# CELE_F43H9.4 – Glycine N-acyltransferase-like protein in Caenorhabditis elegans [Q95ZT6]

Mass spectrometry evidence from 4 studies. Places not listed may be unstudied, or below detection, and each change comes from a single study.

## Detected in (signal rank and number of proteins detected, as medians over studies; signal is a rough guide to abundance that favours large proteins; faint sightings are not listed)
  whole animal	rank 2500 of 4300 (1 study)
  young adult	rank 3600 of 5400 (1 study)

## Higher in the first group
  vhl-1(ok161) mutant vs wild type — young adult Caenorhabditis elegans worms — 10-fold (n=3)

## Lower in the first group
  day 6 vs day 0, wild type — insoluble protein aggregates from Caenorhabditis elegans — 1.9-fold (n=3)